XP_020941340.1 (sarcoplasmic/endoplasmic reticulum calcium ATPase 1 isoform X1) in Sus scrofa

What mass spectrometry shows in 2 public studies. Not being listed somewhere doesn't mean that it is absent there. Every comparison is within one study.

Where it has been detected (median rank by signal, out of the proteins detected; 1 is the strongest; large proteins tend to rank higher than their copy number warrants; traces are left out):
• skeletal muscle (thigh) [#15 of 1700 (1 study)]
• skeletal muscle (upper arm) [#16 of 1600 (1 study)]
• triceps brachii muscle [#16 of 950 (1 study)]
• skeletal muscle [#23 of 1800 (2 studies, 20 to 26)]
• biceps femoris muscle [#17 of 910 (1 study)]

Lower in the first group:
• skeletal muscle of domestic pigs; DMD exon 52 deletion vs wild type, younger than 1 week: 3.1-fold (n=4)
• skeletal muscle of domestic pigs; DMD exon 52 deletion vs wild type, 4 months old: 1.7-fold (n=4)